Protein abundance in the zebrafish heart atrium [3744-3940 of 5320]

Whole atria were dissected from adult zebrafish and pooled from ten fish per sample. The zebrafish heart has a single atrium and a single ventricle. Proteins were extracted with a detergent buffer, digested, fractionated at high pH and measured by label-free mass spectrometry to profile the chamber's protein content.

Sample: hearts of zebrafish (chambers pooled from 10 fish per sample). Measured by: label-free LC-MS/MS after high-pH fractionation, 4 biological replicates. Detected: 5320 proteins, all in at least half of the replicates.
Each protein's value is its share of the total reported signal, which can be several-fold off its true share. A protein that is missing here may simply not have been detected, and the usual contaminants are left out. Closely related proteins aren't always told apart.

Gene,Name,Amount (ppm),Found in
frmd8,FERM domain-containing protein 8,3.6,4/4
zgc:153901,formiminotransferase cyclodeaminase N-terminal like,3.6,4/4
si:dkey-6n6.2,si:dkey-6n6.2,3.6,4/4
ENSDARG00000089996,,3.6,4/4
rbms2a,"RNA binding motif, single stranded interacting protein 2a",3.6,4/4
hmox1a,heme oxygenase (decycling) 1a,3.6,4/4
adprs,ADP-ribosylhydrolase ARH3,3.6,4/4
cacnb3b,"calcium channel, voltage-dependent, beta 3b",3.6,4/4
txlna,taxilin alpha,3.6,4/4
man2a1,"mannosidase, alpha, class 2A, member 1",3.6,4/4
cxadr,Coxsackievirus and adenovirus receptor homolog,3.6,4/4
vps11,vacuolar protein sorting 11,3.6,4/4
stag1b,stromal antigen 1b,3.6,4/4
zgc:172053,,3.6,4/4
nubpl,nucleotide binding protein-like,3.6,3/4
ube2f,NEDD8-conjugating enzyme UBE2F,3.6,4/4
traf4a,tnf receptor-associated factor 4a,3.6,4/4
ppp2r5a,"protein phosphatase 2, regulatory subunit B, alpha isoform",3.6,4/4
nsun2,"NOL1/NOP2/Sun domain family, member 2",3.6,4/4
spegb,SPEG complex locus,3.6,4/4
ENSDARG00000038138,,3.6,4/4
si:ch73-147f11.1,chromosome X open reading frame 36,3.6,4/4
spag9a,sperm associated antigen 9a,3.6,4/4
lrrfip1a,leucine rich repeat (in FLII) interacting protein 1a,3.6,4/4
zfyve19,"zinc finger, FYVE domain containing 19",3.6,4/4
habp2,hyaluronan binding protein 2,3.6,4/4
lztfl1,leucine zipper transcription factor-like 1,3.6,4/4
ndufaf1,"NADH dehydrogenase (ubiquinone) 1 alpha subcomplex, assembly factor 1",3.6,4/4
ireb2,iron-responsive element binding protein 2,3.6,4/4
sap18,sin3-associated polypeptide,3.6,4/4
col18a1b,"collagen, type XVIII, alpha 1",3.6,4/4
rabgap1l,RAB GTPase activating protein 1-like,3.6,4/4
dkc1,H/ACA ribonucleoprotein complex subunit DKC1,3.5,4/4
snx18a,sorting nexin 18a,3.5,4/4
sgcg,"sarcoglycan, gamma",3.5,4/4
clu,clusterin,3.5,4/4
rhbdf1,Inactive rhomboid protein 1,3.5,4/4
gid8b,Glucose-induced degradation protein 8-B homolog,3.5,4/4
thrap3b,thyroid hormone receptor associated protein 3b,3.5,4/4
pnpla8,patatin-like phospholipase domain containing 8,3.5,4/4
vti1a,vesicle transport through interaction with t-SNAREs homolog 1A (yeast),3.5,4/4
rbsn,"zinc finger, FYVE domain containing 20",3.5,4/4
nt5dc3,5-nucleotidase domain containing 3,3.5,4/4
bcas2,Pre-mRNA-splicing factor SPF27,3.5,4/4
frya,furry homolog a (Drosophila),3.5,4/4
apol1,"apolipoprotein L, 1",3.5,4/4
cb32,MCM3 minichromosome maintenance deficient 3 (S. cerevisiae),3.5,4/4
nck1b,NCK adaptor protein 1b,3.5,4/4
slc12a2,"solute carrier family 12 (potassium/chloride transporters), member 2",3.5,4/4
hpda,4-hydroxyphenylpyruvate dioxygenase a,3.5,4/4
gpam,"glycerol-3-phosphate acyltransferase, mitochondrial",3.5,4/4
nckipsd,NCK interacting protein with SH3 domain,3.5,4/4
sepw2a,"selenoprotein W, 2a",3.5,4/4
map2k1,mitogen-activated protein kinase kinase 1,3.5,4/4
eipr1,tumor suppressing subtransferable candidate 1,3.4,3/4
lemd3,LEM domain containing 3,3.4,4/4
esyt1a,extended synaptotagmin-like protein 1a,3.4,4/4
cspg4,chondroitin sulfate proteoglycan 4,3.4,4/4
atp2b1a,"ATPase, Ca++ transporting, plasma membrane 1a",3.4,4/4
chid1,chitinase domain containing 1,3.4,3/4
them4,thioesterase superfamily member 4,3.4,3/4
pik3c3,"phosphoinositide-3-kinase, class 3",3.4,4/4
TMEM43,transmembrane protein 43,3.4,3/4
LOC796454,"RAB35, member RAS oncogene family",3.4,4/4
chuk,conserved helix-loop-helix ubiquitous kinase,3.4,4/4
ppih,peptidylprolyl isomerase H (cyclophilin H),3.4,4/4
paip1,poly(A) binding protein interacting protein 1,3.4,4/4
MAP4K4,mitogen-activated protein kinase kinase kinase kinase 4,3.4,4/4
si:dkey-240h12.4,si:dkey-240h12.4,3.4,4/4
phkg1b,"phosphorylase kinase, gamma 1b (muscle)",3.4,4/4
OXSM,"3-oxoacyl-ACP synthase, mitochondrial",3.4,4/4
ENSDARG00000067562,"clathrin, heavy chain (Hc)",3.4,4/4
mrps10,mitochondrial ribosomal protein S10,3.4,4/4
camlg,calcium modulating ligand,3.4,3/4
si:ch211-113e8.11,,3.4,3/4
coro1b,"coronin, actin binding protein, 1B",3.4,4/4
haao,"3-hydroxyanthranilate 3,4-dioxygenase",3.4,4/4
hddc2,5'-deoxynucleotidase HDDC2,3.4,4/4
coa5,cytochrome C oxidase assembly factor 5,3.4,4/4
CRACR2A,Uncharacterized protein,3.4,3/4
elmo1,"engulfment and cell motility 1 (ced-12 homolog, C. elegans)",3.4,4/4
lancl1,Glutathione S-transferase LANCL1,3.3,3/4
mmgt1,ER membrane protein complex subunit 5,3.3,4/4
slc25a40,Mitochondrial glutathione transporter SLC25A40,3.3,4/4
osbpl11,oxysterol binding protein-like 11,3.3,4/4
pak2b,p21 (CDKN1A)-activated kinase 2b,3.3,4/4
enpp5,ectonucleotide pyrophosphatase/phosphodiesterase 5,3.3,4/4
pdf,peptide deformylase (mitochondrial),3.3,4/4
tmem30ab,transmembrane protein 30Ab,3.3,4/4
apobec2b,"apolipoprotein B mRNA editing enzyme, catalytic polypeptide-like 2",3.3,4/4
ctdsp1,"CTD (carboxy-terminal domain, RNA polymerase II, polypeptide A) small phosphatase 1",3.3,4/4
mcat,malonyl CoA:ACP acyltransferase (mitochondrial),3.3,4/4
wasla,Wiskott-Aldrich syndrome-like a,3.3,3/4
si:ch211-173n18.3,,3.3,4/4
grwd1,glutamate-rich WD repeat containing 1,3.3,4/4
pef1,Peflin,3.3,4/4
rps6kb1b,"ribosomal protein S6 kinase b, polypeptide 1b",3.3,3/4
dhrs7b,dehydrogenase/reductase (SDR family) member 7B,3.3,3/4
ENSDARG00000086198,"inositol polyphosphate-5-phosphatase, 40kDa",3.3,4/4
prnprs3,"prion protein, related sequence 3",3.3,4/4
zgc:110298,"phosphofructokinase, liver b",3.3,4/4
hccsa.1,holocytochrome c synthetase a,3.3,3/4
commd9,COMM domain containing 9,3.3,4/4
gabpb2b,"GA repeat binding protein, beta 2b",3.3,4/4
dennd5a,DENN/MADD domain containing 5A,3.3,4/4
sdk1b,sidekick cell adhesion molecule 1b,3.3,4/4
fcho2,FCH domain only 2,3.3,4/4
otud6b,OTU domain containing 6B,3.3,3/4
brap,BRCA1 associated protein,3.3,4/4
hk2,hexokinase 2,3.3,4/4
rbm22,Pre-mRNA-splicing factor RBM22,3.3,4/4
pacs2,phosphofurin acidic cluster sorting protein 2,3.3,4/4
ppp6r2b,"protein phosphatase 6, regulatory subunit 2b",3.3,4/4
rab11a,"RAB11a, member RAS oncogene family",3.3,4/4
stmn1a,stathmin 1a,3.3,4/4
ankhd1,ankyrin repeat and KH domain containing 1,3.3,4/4
si:dkey-184a18.5,chromosome 5 open reading frame 63,3.3,4/4
atpaf2,ATP synthase mitochondrial F1 complex assembly factor 2,3.2,4/4
myo1ea,"myosin IE, a",3.2,4/4
dab2ipa,DAB2 interacting protein a,3.2,4/4
prps1b,phosphoribosyl pyrophosphate synthetase 1B,3.2,4/4
eif2ak2,eukaryotic translation initiation factor 2-alpha kinase 2,3.2,4/4
chmp5b,charged multivesicular body protein 5b,3.2,4/4
tppp2,tubulin polymerization-promoting protein family member 2,3.2,4/4
rap1gap2a,RAP1 GTPase activating protein 2a,3.2,4/4
vac14,Protein VAC14 homolog,3.2,4/4
ablim1a,actin binding LIM protein 1a,3.2,4/4
polr1c,polymerase (RNA) I polypeptide C,3.2,4/4
mrpl47,mitochondrial ribosomal protein L47,3.2,4/4
ENSDARG00000052350,Uncharacterized protein,3.2,4/4
COA4,"coiled-coil-helix-coiled-coil-helix domain-containing protein 8-like (LOC796017), mRNA",3.2,4/4
carhsp1,calcium regulated heat stable protein 1,3.2,4/4
atg4c,autophagy-related 4C (yeast),3.2,4/4
polr2l,polymerase (RNA) II (DNA directed) polypeptide L,3.2,4/4
comtb,Catechol O-methyltransferase B,3.2,3/4
vtnb,vitronectin b,3.2,4/4
plod3,"procollagen-lysine, 2-oxoglutarate 5-dioxygenase 3",3.2,4/4
CAPN2,"calpain 2, (m/II) large subunit, like",3.2,4/4
arl8a,ADP-ribosylation factor-like 8A,3.2,4/4
mrps11,mitochondrial ribosomal protein S11,3.2,3/4
pigk,"phosphatidylinositol glycan, class K",3.2,4/4
aox6,aldehyde oxidase 1,3.2,3/4
lnpa,limb and neural patterns a,3.2,4/4
pctp,phosphatidylcholine transfer protein,3.2,4/4
acbd6,acyl-Coenzyme A binding domain containing 6,3.2,4/4
fam3c,Protein FAM3C,3.2,4/4
fam21c,"family with sequence similarity 21, member C",3.2,4/4
tfcp2,transcription factor CP2,3.2,4/4
nop10,NOP10 ribonucleoprotein homolog (yeast),3.2,4/4
hat1,histone acetyltransferase 1,3.2,4/4
gap43,growth associated protein 43,3.2,4/4
vps53,vacuolar protein sorting 53 homolog (S. cerevisiae),3.2,4/4
cfp,complement factor properdin,3.2,4/4
exoc6b,exocyst complex component 6B,3.2,4/4
fam172a,"family with sequence similarity 172, member A",3.2,4/4
bnip2,BCL2/adenovirus E1B interacting protein 2,3.2,4/4
tacc1,"transforming, acidic coiled-coil containing protein 1",3.1,4/4
map3k7,mitogen activated protein kinase kinase kinase 7,3.1,4/4
rbbp6,retinoblastoma binding protein 6,3.1,3/4
lyplal1,lysophospholipase-like 1,3.1,3/4
gatd1,Parkinson disease 7 domain containing 1,3.1,4/4
acin1b,apoptotic chromatin condensation inducer 1b,3.1,4/4
cst3,cystatin C (amyloid angiopathy and cerebral hemorrhage),3.1,4/4
map3k15,mitogen-activated protein kinase kinase kinase 15,3.1,4/4
gar1,GAR1 ribonucleoprotein homolog (yeast),3.1,4/4
xab2,XPA binding protein 2,3.1,4/4
rem1,rad and gem related GTP binding protein 1,3.1,3/4
vps13d,vacuolar protein sorting 13D (yeast),3.1,4/4
cpda,"carboxypeptidase D, a",3.1,4/4
adcy6b,adenylate cyclase 6b,3.1,4/4
ppp1r9ba,"protein phosphatase 1, regulatory (inhibitor) subunit 9B",3.1,3/4
CABZ01055347.1,Uncharacterized protein,3.1,4/4
neu1,neuraminidase 1,3.1,3/4
nxn,nucleoredoxin,3.1,4/4
map4l,microtubule-associated protein 4,3.1,4/4
dcakd,dephospho-CoA kinase domain containing,3.1,4/4
ss18,"synovial sarcoma translocation, chromosome 18 (H. sapiens)",3.1,4/4
smc2,structural maintenance of chromosomes 2,3.1,4/4
acot9.2,"acyl-CoA thioesterase 9, tandem duplicate 2",3.1,4/4
map1ab,microtubule-associated protein 1Ab,3.1,4/4
ahsa1a,"AHA1, activator of heat shock protein ATPase homolog 1 (yeast)",3.1,4/4
dcaf7,ddb1 and cul4 associated factor 7,3.1,3/4
nfat5a,"nuclear factor of activated T-cells 5, tonicity-responsive",3.1,4/4
cpn1,"carboxypeptidase N, polypeptide 1",3.1,4/4
emilin2a,elastin microfibril interfacer 2a,3.1,4/4
olfm1b,olfactomedin 1b,3.1,4/4
pdlim4,PDZ and LIM domain 4,3.1,4/4
ENSDARG00000086742,extracellular matrix protein 1b,3.1,4/4
LOC568650,Uncharacterized protein,3.1,4/4
map4k5,mitogen-activated protein kinase kinase kinase kinase 5,3.1,4/4
zgc:77056,,3.1,4/4
fam98b,"family with sequence similarity 98, member B",3.1,4/4
cd302,Uncharacterized protein,3.1,4/4
abhd17ab,abhydrolase domain containing 17Ab,3.1,4/4
mtpap,mitochondrial poly(A) polymerase,3.1,4/4
hmox2b,heme oxygenase (decycling) 2b,3.1,4/4
ifi30,Gamma-interferon-inducible lysosomal thiol reductase,3.1,3/4